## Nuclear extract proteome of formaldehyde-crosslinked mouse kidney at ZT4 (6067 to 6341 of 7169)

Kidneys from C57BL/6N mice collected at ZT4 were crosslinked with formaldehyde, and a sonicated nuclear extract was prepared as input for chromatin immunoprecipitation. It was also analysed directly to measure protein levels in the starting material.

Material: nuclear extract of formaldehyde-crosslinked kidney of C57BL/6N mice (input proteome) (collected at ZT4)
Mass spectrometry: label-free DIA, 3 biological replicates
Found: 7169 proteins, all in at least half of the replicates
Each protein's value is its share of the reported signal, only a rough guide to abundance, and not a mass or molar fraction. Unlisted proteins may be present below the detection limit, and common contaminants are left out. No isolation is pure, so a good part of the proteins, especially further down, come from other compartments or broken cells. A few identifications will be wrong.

Ubiquitin-protein ligase E3B (Ube3b): 4.5 ppm, known location: postsynaptic density; COX assembly mitochondrial protein homolog (Cmc1): 4.5 ppm, known location: mitochondrion; SPATS2-like protein (Spats2l): 4.5 ppm, known location: cytoplasm and nucleus; N-alpha-acetyltransferase 30 (Naa30): 4.5 ppm, known location: cytoplasm and nucleus; Nuclear factor of activated T-cells 5 (Nfat5): 4.5 ppm, known location: nucleus and cytoplasm; Immunoglobulin kappa chain variable 4-70 (Igkv4-59): 4.5 ppm; Vam6/Vps39-like protein (Vps39): 4.4 ppm, known location: cytoplasm and lysosome; Decreased expression in renal and prostate cancer protein (Derpc): 4.4 ppm, known location: nucleus; HEAT repeat-containing protein 3 (Heatr3): 4.4 ppm; AarF domain-containing protein kinase 1 (Adck1): 4.4 ppm, known location: mitochondrion; PHD finger protein 11 (Phf11): 4.4 ppm, known location: nucleus; Cystin-1 (Cys1): 4.4 ppm, detected in 2 of 3, known location: cell projection and cilium membrane; Circadian locomoter output cycles protein kaput (Clock): 4.4 ppm, known location: nucleus and cytoplasm; Aldehyde dehydrogenase family 3 member B2 (Aldh3b2): 4.4 ppm, known location: lipid droplet; Acyl-CoA (8-3)-desaturase (Fads1): 4.4 ppm, detected in 2 of 3, known location: endoplasmic reticulum and mitochondrion; Beclin-1 (Becn1): 4.4 ppm, detected in 2 of 3, known location: cytoplasm and Golgi; Hamartin (Tsc1): 4.4 ppm, known location: lysosome and cytoplasm.
Lysyl oxidase homolog 2 (Loxl2): 4.4 ppm, known location: secreted and extracellular space; Protein YIPF6 (Yipf6): 4.4 ppm, known location: Golgi; Dedicator of cytokinesis protein 5 (Dock5): 4.4 ppm, detected in 2 of 3, known location: cytoplasm and cell membrane; AT-rich interactive domain-containing protein 4A (Arid4a): 4.4 ppm, known location: nucleus; WD repeat-containing protein 7 (Wdr7): 4.4 ppm; Isoform of Q80WR5, RIKEN cDNA A430005L14 gene (A430005L14Rik): 4.4 ppm; Tapasin-related protein (Tapbpl): 4.4 ppm, known location: cell membrane and endoplasmic reticulum; Cyclin-L1 (Ccnl1): 4.4 ppm, known location: nucleus and nucleoplasm; Unconventional myosin-IXa (Myo9a): 4.4 ppm, known location: membrane and cytoplasm; Protein kinase C theta type (Prkcq): 4.4 ppm, detected in 2 of 3, known location: cytoplasm and cell membrane; Nuclear valosin-containing protein-like (Nvl): 4.4 ppm, detected in 2 of 3, known location: nucleus and nucleolus; Ferroptosis suppressor protein 1 (Aifm2): 4.4 ppm, detected in 2 of 3, known location: lipid droplet and cell membrane; Ubiquitin domain-containing protein UBFD1 (Ubfd1): 4.4 ppm; Ras-related protein Rab-24 (Rab24): 4.3 ppm, known location: cytoplasm and cytosol; Galectin-8 (Lgals8): 4.3 ppm, known location: cytoplasmic vesicle and cytoplasm; Dihydroxyacetone phosphate acyltransferase (Gnpat): 4.3 ppm, known location: peroxisome; Chitobiosyldiphosphodolichol beta-mannosyltransferase (Alg1): 4.3 ppm, known location: endoplasmic reticulum.
Exportin-5 (Xpo5): 4.3 ppm, known location: nucleus and cytoplasm; Cytoplasmic tRNA 2-thiolation protein 1 (Ctu1): 4.3 ppm, known location: cytoplasm; Ankyrin repeat domain-containing protein 39 (Ankrd39): 4.3 ppm; tRNA (adenine(58)-N(1))-methyltransferase catalytic subunit TRMT61A (Trmt61a): 4.3 ppm, detected in 2 of 3, known location: nucleus; Nicotinamide N-methyltransferase (Nnmt): 4.3 ppm, known location: cytoplasm; Fibronectin type III domain-containing protein 3B (Fndc3b): 4.3 ppm, known location: membrane; Tetratricopeptide repeat protein 12 (Ttc12): 4.3 ppm, known location: cytoplasm; Protein prenyltransferase alpha subunit repeat containing 1 (Ptar1): 4.3 ppm; Vascular endothelial growth factor receptor 2 (Kdr): 4.3 ppm, known location: cell junction and endoplasmic reticulum; Triple functional domain protein (Trio): 4.3 ppm, known location: cytoplasm and cell projection; DDB1- and CUL4-associated factor 5 (Dcaf5): 4.3 ppm, detected in 2 of 3; Tyrosine-protein kinase receptor Tie-1 (Tie1): 4.3 ppm, known location: cell membrane; Protein mab-21-like 4 (Mab21l4): 4.3 ppm; Mitochondrial adenyl nucleotide antiporter SLC25A23 (Slc25a23): 4.3 ppm, known location: mitochondrion; Thymidine kinase 2, mitochondrial (Tk2): 4.3 ppm, known location: mitochondrion; Metal transporter CNNM2 (Cnnm2): 4.3 ppm, known location: cell membrane; Required for meiotic nuclear division protein 1 homolog (Rmnd1): 4.3 ppm, known location: mitochondrion.
Protocadherin gamma C3 (Pcdhgc3): 4.3 ppm; Phosphatidylinositol-3,5-bisphosphate 3-phosphatase MTMR6 (Mtmr6): 4.3 ppm, detected in 2 of 3, known location: cytoplasm and endoplasmic reticulum; Dual specificity tyrosine-phosphorylation-regulated kinase 1A (Dyrk1a): 4.3 ppm, detected in 2 of 3, known location: nucleus; Importin subunit alpha-1 (Kpna2): 4.3 ppm, known location: cytoplasm and nucleus; Coiled-coil and C2 domain-containing protein 1A (Cc2d1a): 4.3 ppm, known location: cytoplasm and nucleus; N-acetylglucosamine-1-phosphodiester alpha-N-acetylglucosaminidase (Nagpa): 4.3 ppm, known location: Golgi; Phenazine biosynthesis-like domain-containing protein 2 (Pbld2): 4.3 ppm; TBC1 domain family member 7 (Tbc1d7): 4.3 ppm, known location: lysosome and cytoplasmic vesicle; Angiomotin-like protein 2 (Amotl2): 4.3 ppm, known location: recycling endosome and cytoplasm; 5'-3' exonuclease PLD3 (Pld3): 4.3 ppm, known location: endoplasmic reticulum and lysosome; DNA repair protein RAD50 (Rad50): 4.3 ppm, known location: nucleus and chromosome; WD repeat-containing protein 89 (Wdr89): 4.3 ppm; Leucine-rich melanocyte differentiation-associated protein (Lrmda): 4.3 ppm; Speckle targeted PIP5K1A-regulated poly(A) polymerase (Tut1): 4.3 ppm, known location: nucleus and nucleolus; Histone-lysine N-methyltransferase 2A (Kmt2a): 4.3 ppm, known location: nucleus; Stromal cell-derived factor 1 (Cxcl12): 4.2 ppm, known location: secreted; Casein kinase I isoform gamma-1 (Csnk1g1): 4.2 ppm, known location: cytoplasm.
Hexokinase HKDC1 (Hkdc1): 4.2 ppm, known location: cytoplasm and mitochondrion; Plexin-D1 (Plxnd1): 4.2 ppm, known location: cell membrane and cell projection; CD9 antigen (Cd9): 4.2 ppm, known location: cell membrane and membrane; E3 ubiquitin-protein ligase RNF6 (Rnf6): 4.2 ppm, known location: nucleus and cytoplasm; Twisted gastrulation protein homolog 1 (Twsg1): 4.2 ppm, detected in 2 of 3, known location: secreted; Transcription factor CP2-like protein 1 (Tfcp2l1): 4.2 ppm, detected in 2 of 3, known location: nucleus; Saccharopine dehydrogenase-like oxidoreductase (Sccpdh): 4.2 ppm; Fas-activated serine/threonine kinase (Fastk): 4.2 ppm, known location: mitochondrion; Chromodomain-helicase-DNA-binding protein 8 (Chd8): 4.2 ppm, known location: nucleus; Tripartite motif-containing protein 26 (Trim26): 4.2 ppm, known location: cytoplasm and nucleus; Ribosomal RNA processing protein 1 homolog B (Rrp1b): 4.2 ppm, known location: nucleus and nucleolus; GRB2-related adapter protein (Grap): 4.2 ppm, known location: membrane and synapse; Ribonuclease P protein subunit p30 (Rpp30): 4.2 ppm, known location: nucleus and nucleolus; FRY like transcription coactivator (Fryl): 4.2 ppm; Engulfment and cell motility protein 2 (Elmo2): 4.2 ppm, known location: cytoplasm and cytosol; DnaJ homolog subfamily B member 14 (Dnajb14): 4.2 ppm, known location: endoplasmic reticulum and nucleus; Sodium-coupled neutral amino acid transporter 4 (Slc38a4): 4.2 ppm, detected in 2 of 3, known location: cell membrane and cell projection.
Proteasome subunit beta type-8 (Psmb8): 4.2 ppm, detected in 2 of 3, known location: cytoplasm and nucleus; Segment polarity protein dishevelled homolog DVL-3 (Dvl3): 4.2 ppm, known location: cytoplasm; Ubiquinol-cytochrome c reductase complex assembly factor 1 (Uqcc1): 4.2 ppm, known location: mitochondrion and cytoplasmic vesicle; Beta-adducin (Add2): 4.2 ppm, known location: cytoplasm and cytoskeleton; Centrosomal protein of 135 kDa (Cep135): 4.2 ppm, known location: cytoplasm and cytoskeleton; DCN1-like protein 3 (Dcun1d3): 4.2 ppm, known location: cell membrane and cytoplasm; Solute carrier family 2, facilitated glucose transporter member 1 (Slc2a1): 4.2 ppm, known location: cell membrane and photoreceptor inner segment; Protein spire homolog 1 (Spire1): 4.2 ppm, known location: cytoplasm and cytoskeleton; Zinc finger matrin-type protein 5 (Zmat5): 4.2 ppm, known location: nucleus; Rho GTPase-activating protein 31 (Arhgap31): 4.2 ppm, known location: cell projection and lamellipodium; Beta-adrenergic receptor kinase 1 (Grk2): 4.1 ppm, known location: cytoplasm and cell membrane; Zinc finger protein 871 (Zfp871): 4.1 ppm; F-box only protein 3 (Fbxo3): 4.1 ppm, detected in 2 of 3, known location: nucleus; Scm-like with four MBT domains protein 1 (Sfmbt1): 4.1 ppm, detected in 2 of 3, known location: nucleus; Ribonuclease pancreatic (Rnase1): 4.1 ppm, known location: secreted; Ubiquitin conjugation factor E4 B (Ube4b): 4.1 ppm, known location: cytoplasm and nucleus; Transcription initiation factor TFIID subunit 1 (Taf1): 4.1 ppm, known location: nucleus.
Formin-1 (Fmn1): 4.1 ppm, known location: nucleus and cytoplasm; DmX-like protein 2 (Dmxl2): 4.1 ppm, known location: cytoplasmic vesicle and secretory vesicle; DNA-directed RNA polymerase II subunit RPB4 (Polr2d): 4.1 ppm, known location: nucleus; Adipocyte-related X-chromosome expressed sequence 1 (Arxes1/Arxes2): 4.1 ppm, known location: endoplasmic reticulum; N-glycosylase/DNA lyase (Ogg1): 4.1 ppm, detected in 2 of 3, known location: nucleus and nucleoplasm; Protein KTI12 homolog (Kti12): 4.1 ppm; Vascular endothelial growth factor receptor 1 (Flt1): 4.1 ppm, detected in 2 of 3, known location: cell membrane and endosome; Histone deacetylase 7 (Hdac7): 4.1 ppm, known location: nucleus and cytoplasm; Presenilin-associated rhomboid-like protein, mitochondrial (Parl): 4.1 ppm, detected in 2 of 3, known location: mitochondrion and nucleus; Zinc finger protein 275 (Zfp275): 4.1 ppm, detected in 2 of 3; Cyclin-dependent kinase 17 (Cdk17): 4.1 ppm; Ankyrin repeat domain-containing protein SOWAHB (Sowahb): 4.1 ppm; Junctophilin-2 (Jph2): 4.1 ppm, known location: cell membrane and sarcoplasmic reticulum membrane; Patatin-like phospholipase domain-containing protein 2 (Pnpla2): 4.1 ppm, detected in 2 of 3, known location: lipid droplet and cell membrane; BTB/POZ domain-containing adapter for CUL3-mediated RhoA degradation protein 3 (Kctd10): 4.1 ppm, known location: nucleus; 5'-nucleotidase domain containing 2 (Nt5dc2): 4.1 ppm, detected in 2 of 3; Pseudouridylate synthase RPUSD4, mitochondrial (Rpusd4): 4.1 ppm, detected in 2 of 3, known location: mitochondrion and nucleus.
Tumor necrosis factor receptor superfamily member 6 (Fas): 4.1 ppm, known location: cell membrane and membrane raft; 5'-3' exonuclease PLD4 (Pld4): 4.1 ppm, known location: endoplasmic reticulum and Golgi; Vasculin-like protein 1 (Gpbp1l1): 4.1 ppm, known location: nucleus; SH2 domain-containing protein 4A (Sh2d4a): 4.1 ppm, detected in 2 of 3, known location: cytoplasm; Calcium uptake protein 3, mitochondrial (Micu3): 4.1 ppm, detected in 2 of 3, known location: mitochondrion; Son of sevenless homolog 1 (Sos1): 4 ppm; Translation initiation factor eIF2B subunit alpha (Eif2b1): 4 ppm, known location: cytoplasm and cytosol; Homeobox protein Hox-D8 (Hoxd8): 4 ppm, known location: nucleus; UDP-N-acetylglucosamine transferase subunit ALG13 (Alg13): 4 ppm, known location: endoplasmic reticulum; Protein mono-ADP-ribosyltransferase PARP12 (Parp12): 4 ppm, detected in 2 of 3, known location: nucleus and Golgi; Myeloid differentiation primary response protein MyD88 (Myd88): 4 ppm, known location: cytoplasm and nucleus; Rho GTPase-activating protein 23 (Arhgap23): 4 ppm; Large neutral amino acids transporter small subunit 2 (Slc7a8): 4 ppm, known location: cell membrane and basolateral cell membrane; Collagen alpha-2(V) chain (Col5a2): 4 ppm, known location: secreted and extracellular space; tRNA (guanine(10)-N(2))-methyltransferase TRMT11 (Trmt11): 4 ppm, known location: cytoplasm; Epithelial splicing regulatory protein 2 (Esrp2): 4 ppm, known location: nucleus; Actin-binding protein WASF3 (Wasf3): 4 ppm, known location: cytoplasm and cytoskeleton.
Tissue-type plasminogen activator (Plat): 4 ppm, known location: secreted and extracellular space; Sulfhydryl oxidase 2 (Qsox2): 4 ppm, known location: membrane; Ras-related protein Rab-4A (Rab4a): 4 ppm, detected in 2 of 3, known location: membrane and cytoplasm; Peptidyl-prolyl cis-trans isomerase FKBP10 (Fkbp10): 4 ppm, known location: endoplasmic reticulum; Rho family-interacting cell polarization regulator 1 (Ripor1): 4 ppm, known location: cytoplasm and Golgi; Ribokinase (Rbks): 4 ppm, known location: cytoplasm and nucleus; Anaphase-promoting complex subunit 1 (Anapc1): 4 ppm; YEATS domain-containing protein 2 (Yeats2): 4 ppm, known location: nucleus; Plexin-B1 (Plxnb1): 4 ppm, known location: cell membrane; RING finger protein unkempt homolog (Unk): 4 ppm, known location: cytoplasm; Solute carrier family 23 member 1 (Slc23a1): 4 ppm, known location: cell membrane; Uncharacterized protein KIAA2013 (Kiaa2013): 4 ppm, detected in 2 of 3, known location: membrane; WD repeat-containing protein 70 (Wdr70): 4 ppm; Constitutive coactivator of PPAR-gamma-like protein 2 (Fam120c): 4 ppm; Calpain-7 (Capn7): 4 ppm, detected in 2 of 3, known location: nucleus; Interferon-stimulated gene 20 kDa protein (Isg20): 4 ppm, known location: nucleus and nucleolus; Caspase-2 (Casp2): 4 ppm.
Octanoyl-[acyl-carrier-protein]:protein N-octanoyltransferase LIPT2, mitochondrial (Lipt2): 4 ppm, detected in 2 of 3, known location: mitochondrion; ATPase family gene 2 protein homolog B (Afg2b): 4 ppm, known location: cytoplasm and cytoskeleton; Isoform of G3UW40, Mutated in colorectal cancers (Mcc): 4 ppm; Phosducin-like protein (Pdcl): 4 ppm, known location: cell projection and cilium; LYR motif-containing protein 2 (Lyrm2): 4 ppm, known location: mitochondrion; Optic atrophy 3 protein homolog (Opa3): 4 ppm, known location: mitochondrion; Histone-lysine N-methyltransferase 2D (Kmt2d): 4 ppm, known location: nucleus; Nucleolar protein 14 (Nop14): 4 ppm, known location: nucleus and nucleolus; Proline-rich protein 14 (Prr14): 3.9 ppm, detected in 2 of 3, known location: chromosome and nucleus; 3222402P14Rik protein (Ppp2r3a): 3.9 ppm; Zinc finger and SCAN domain-containing protein 21 (Zscan21): 3.9 ppm, detected in 2 of 3, known location: nucleus; dCTP pyrophosphatase 1 (Dctpp1): 3.9 ppm, detected in 2 of 3, known location: cytoplasm and cytosol; Pleckstrin homology domain-containing family A member 1 (Plekha1): 3.9 ppm, detected in 2 of 3, known location: cytoplasm and cell membrane; 5'-3' exoribonuclease 1 (Xrn1): 3.9 ppm, detected in 2 of 3, known location: cytoplasm; DEP domain-containing protein 7 (Depdc7): 3.9 ppm; Phospholipid-transporting ATPase ABCA3 (Abca3): 3.9 ppm, detected in 2 of 3, known location: endosome and multivesicular body membrane; Bridge-like lipid transfer protein family member 2 (Bltp2): 3.9 ppm, known location: cell membrane and endoplasmic reticulum.
Flt3-interacting zinc finger protein 1 (Fiz1): 3.9 ppm, known location: cytoplasm and nucleus; Terminal nucleotidyltransferase 4B (Tent4b): 3.9 ppm, known location: nucleus and nucleolus; Coagulation factor VII (F7): 3.9 ppm, known location: secreted; Protein mono-ADP-ribosyltransferase PARP4 (Parp4): 3.9 ppm, known location: cytoplasm and nucleus; Parathymosin (Ptms): 3.9 ppm; Receptor expression-enhancing protein 6 (Reep6): 3.9 ppm, known location: endoplasmic reticulum and cytoplasmic vesicle; Insulin-like growth factor 2 mRNA-binding protein 1 (Igf2bp1): 3.9 ppm, known location: nucleus and cytoplasm; FERM domain-containing protein 4B (Frmd4b): 3.9 ppm, known location: cytoplasm and cytoskeleton; Long-chain-fatty-acid--CoA ligase 4 (Acsl4): 3.9 ppm, detected in 2 of 3, known location: mitochondrion and peroxisome; Zinc finger protein 768 (Znf768): 3.9 ppm, known location: nucleus and chromosome; Polyribonucleotide 5'-hydroxyl-kinase Clp1 (Clp1): 3.9 ppm, known location: nucleus; Proteasome assembly chaperone 3 (Psmg3): 3.9 ppm, detected in 2 of 3; Phosphoethanolamine/phosphocholine phosphatase (Phospho1): 3.9 ppm, known location: extracellular vesicle; AP-4 complex subunit mu-1 (Ap4m1): 3.9 ppm, detected in 2 of 3, known location: Golgi and early endosome; RelA-associated inhibitor (Ppp1r13l): 3.9 ppm, known location: cytoplasm and nucleus; Centrosomal protein POC5 (Poc5): 3.9 ppm, known location: cytoplasm and cytoskeleton; Protein phosphatase Slingshot homolog 3 (Ssh3): 3.9 ppm, known location: cytoplasm and cytoskeleton.
Lysosomal acid glucosylceramidase (Gba1): 3.9 ppm, known location: lysosome; cGMP-inhibited 3',5'-cyclic phosphodiesterase 3A (Pde3a): 3.9 ppm, detected in 2 of 3, known location: membrane and cytoplasm; Centrosomal protein of 41 kDa (Cep41): 3.9 ppm, known location: cytoplasm and cytoskeleton; Protein 4.2 (Epb42): 3.9 ppm, known location: cell membrane and cytoplasm; Carboxylesterase 1E (Ces1e): 3.9 ppm, known location: endoplasmic reticulum and microsome membrane; GRAM domain-containing protein 2B (Gramd2b): 3.9 ppm; Spermatogenesis-associated protein 2 (Spata2): 3.8 ppm, known location: cytoplasm and nucleus; Atrial natriuretic peptide receptor 3 (Npr3): 3.8 ppm, known location: cell membrane; Peroxisome biogenesis factor 2 (Pex2): 3.8 ppm, detected in 2 of 3, known location: peroxisome; Probable RNA-binding protein 19 (Rbm19): 3.8 ppm, known location: nucleus and nucleolus; Prospero homeobox protein 1 (Prox1): 3.8 ppm, detected in 2 of 3, known location: nucleus; Isoform of Q8BVY4, SPT3, SAGA and STAGA complex component (Supt3): 3.8 ppm; Potassium voltage-gated channel subfamily KQT member 1 (Kcnq1): 3.8 ppm, detected in 2 of 3, known location: cell membrane and cytoplasmic vesicle membrane; Protein strawberry notch homolog 1 (Sbno1): 3.8 ppm, detected in 2 of 3, known location: nucleus; WD repeat-containing protein 44 (Wdr44): 3.8 ppm, known location: cytoplasm and cytosol; GDP-Man:Man(3)GlcNAc(2)-PP-Dol alpha-1,2-mannosyltransferase (Alg11): 3.8 ppm, detected in 2 of 3, known location: endoplasmic reticulum; Phosphopantothenoylcysteine decarboxylase (Ppcdc): 3.8 ppm.
Inhibitor of growth protein 3 (Ing3): 3.8 ppm, known location: nucleus; [Pyruvate dehydrogenase (acetyl-transferring)] kinase isozyme 4, mitochondrial (Pdk4): 3.8 ppm, known location: mitochondrion; GRB2-associated-binding protein 1 (Gab1): 3.8 ppm; SPARC-related modular calcium-binding protein 1 (Smoc1): 3.8 ppm, known location: secreted and extracellular space; Dual specificity mitogen-activated protein kinase kinase 6 (Map2k6): 3.8 ppm, detected in 2 of 3, known location: nucleus and cytoplasm; AMP deaminase 2 (Ampd2): 3.8 ppm, detected in 2 of 3; Runt-related transcription factor 2 (Runx2): 3.8 ppm, known location: nucleus and cytoplasm; Splicing factor YJU2 (Yju2): 3.8 ppm, known location: nucleus; Serine/threonine-protein phosphatase 6 regulatory subunit 2 (Ppp6r2): 3.8 ppm, known location: cytoplasm; Rho guanine nucleotide exchange factor TIAM2 (Tiam2): 3.8 ppm, detected in 2 of 3, known location: cytoplasm and cell projection; Protein RRP5 homolog (Pdcd11): 3.8 ppm, known location: nucleus and nucleolus; Pancreatic alpha-amylase 2a5 (Amy2a5): 3.8 ppm, known location: secreted and extracellular space; Mitochondrial carrier homolog 1 (Mtch1): 3.8 ppm, detected in 2 of 3, known location: mitochondrion; Pleckstrin homology domain-containing family O member 2 (Plekho2): 3.8 ppm; Myotubularin-related protein 13 (Sbf2): 3.8 ppm, detected in 2 of 3, known location: cytoplasm and perinuclear region; Male-specific lethal 1 homolog (Msl1): 3.8 ppm, known location: nucleus and nucleoplasm; SRSF protein kinase 2 (Srpk2): 3.8 ppm, detected in 2 of 3, known location: cytoplasm and nucleus.
Integrin beta-8 (Itgb8): 3.8 ppm, known location: cell membrane; Beta-1,4-galactosyltransferase 1 (B4galt1): 3.8 ppm, known location: Golgi and cell membrane; Nucleolar protein 9 (Nop9): 3.8 ppm; Importin-11 (Ipo11): 3.8 ppm, detected in 2 of 3, known location: cytoplasm and nucleus; Replication termination factor 2 (Rtf2): 3.8 ppm, known location: chromosome; Peroxisomal targeting signal 2 receptor (Pex7): 3.8 ppm, detected in 2 of 3, known location: cytoplasm and cytosol; Interleukin-1 receptor-associated kinase 4 (Irak4): 3.7 ppm, known location: cytoplasm; UDP-N-acetylhexosamine pyrophosphorylase (Uap1): 3.7 ppm, known location: cytoplasm and cytosol; RRP12-like protein (Rrp12): 3.7 ppm, detected in 2 of 3, known location: nucleus and nucleolus; Isoform of Q3TE80, RIKEN cDNA 2410002F23 gene (2410002F23Rik): 3.7 ppm; Sodium- and chloride-dependent taurine transporter (Slc6a6): 3.7 ppm, known location: cell membrane; Nitric oxide-associated protein 1 (Noa1): 3.7 ppm, detected in 2 of 3, known location: mitochondrion; Ribosomal RNA small subunit methyltransferase NEP1 (Emg1): 3.7 ppm, detected in 2 of 3, known location: nucleus and nucleolus; Large ribosomal subunit protein uL30-like 1 (Rpl7l1): 3.7 ppm, detected in 2 of 3; Pescadillo homolog (Pes1): 3.7 ppm, detected in 2 of 3, known location: nucleus and nucleolus; Disco-interacting protein 2 homolog A (Dip2a): 3.7 ppm, detected in 2 of 3, known location: cell membrane and mitochondrion; MAU2 chromatid cohesion factor homolog (Mau2): 3.7 ppm, detected in 2 of 3, known location: nucleus and nucleoplasm.
Tetratricopeptide repeat protein 17 (Ttc17): 3.7 ppm, known location: cytoplasm and cell membrane; PH-interacting protein (Phip): 3.7 ppm, detected in 2 of 3, known location: nucleus; Nuclear receptor-binding protein 2 (Nrbp2): 3.7 ppm, known location: cytoplasm; Mitoguardin 2 (Miga2): 3.7 ppm, known location: mitochondrion; Spindle and centriole-associated protein 1 (Spice1): 3.7 ppm, known location: cytoplasm and cytoskeleton; DENN domain-containing protein 3 (Dennd3): 3.7 ppm, detected in 2 of 3, known location: cytoplasm; General transcription factor IIIC, polypeptide 3 (Gtf3c3): 3.7 ppm, detected in 2 of 3; Rab-like protein 2A (Rabl2): 3.7 ppm; Lysine-specific demethylase 6A (Kdm6a): 3.7 ppm, known location: nucleus; Guided entry of tail-anchored proteins factor CAMLG (Camlg): 3.7 ppm, known location: endoplasmic reticulum; Transcription initiation factor TFIID subunit 8 (Taf8): 3.7 ppm, detected in 2 of 3, known location: nucleus and cytoplasm; 18S rRNA (guanine-N(7))-methyltransferase (Bud23): 3.7 ppm, detected in 2 of 3, known location: nucleus and nucleoplasm; Integrator complex subunit 11 (Ints11): 3.7 ppm, known location: nucleus and cytoplasm; Mitogen-activated protein kinase kinase kinase kinase 2 (Map4k2): 3.7 ppm, known location: cytoplasm and basolateral cell membrane; Catechol O-methyltransferase domain-containing protein 1 (Comtd1): 3.7 ppm, known location: membrane; Differentially expressed in FDCP 8 (Def8): 3.7 ppm; Probable gluconokinase (Idnk): 3.7 ppm.
Tyrosine-protein kinase Fes/Fps (Fes): 3.7 ppm, detected in 2 of 3, known location: cytoplasm and cytosol; Plasma membrane calcium-transporting ATPase 4 (Atp2b4): 3.7 ppm, known location: membrane and cell projection; FHF complex subunit HOOK interacting protein 2A (Fhip2a): 3.7 ppm; Protein p13 MTCP-1 (Mtcp1): 3.7 ppm; RanBP-type and C3HC4-type zinc finger-containing protein 1 (Rbck1): 3.7 ppm; Dipeptidyl peptidase 8 (Dpp8): 3.7 ppm, detected in 2 of 3, known location: cytoplasm; Metalloendopeptidase OMA1, mitochondrial (Oma1): 3.7 ppm, detected in 2 of 3, known location: mitochondrion; Serine/threonine-protein kinase TBK1 (Tbk1): 3.7 ppm, detected in 2 of 3, known location: cytoplasm; Ribosome biogenesis protein BRX1 homolog (Brix1): 3.7 ppm, detected in 2 of 3, known location: nucleus and nucleolus; Cytoplasmic 60S subunit biogenesis factor ZNF622 (Znf622): 3.7 ppm, known location: cytoplasm and nucleus; Lysine-specific demethylase 5A (Kdm5a): 3.7 ppm, known location: nucleus and nucleolus; Platelet endothelial aggregation receptor 1 (Pear1): 3.7 ppm, known location: cell membrane and cell projection; Galectin-2 (Lgals2): 3.7 ppm; Rab9 effector protein with kelch motifs (Rabepk): 3.7 ppm, known location: cytoplasm and endosome membrane; Serine-rich coiled-coil domain-containing protein 1 (Ccser1): 3.6 ppm; Predicted gene, EG434674 (Slc22a28): 3.6 ppm; DNA mismatch repair protein Msh6 (Msh6): 3.6 ppm, known location: nucleus and chromosome.
Mitogen-activated protein kinase kinase kinase 20 (Map3k20): 3.6 ppm, known location: cytoplasm and nucleus; Vascular endothelial growth factor receptor 3 (Flt4): 3.6 ppm, known location: cell membrane and cytoplasm; E3 ubiquitin-protein ligase Midline-1 (Mid1): 3.6 ppm, known location: cytoplasm and cytoskeleton.